== 5579263 (Ubiquitin-conjugating enzyme E2) in Aedes aegypti ==

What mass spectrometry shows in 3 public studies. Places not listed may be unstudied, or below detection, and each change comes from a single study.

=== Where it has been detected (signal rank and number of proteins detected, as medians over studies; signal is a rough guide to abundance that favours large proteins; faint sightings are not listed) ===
- midgut	no. 680 of 2900 (1 study)
- Aag-2 cells	no. 570 of 1400 (1 study)
- Aag-2 cells (Aedes aegypti with Chikungunya virus)	no. 540 of 1300 (1 study)
- testis (Aedes aegypti with Wolbachia pipientis)	no. 770 of 2400 (1 study)
- embryo (Aedes aegypti with Wolbachia pipientis)	no. 630 of 1000 (1 study)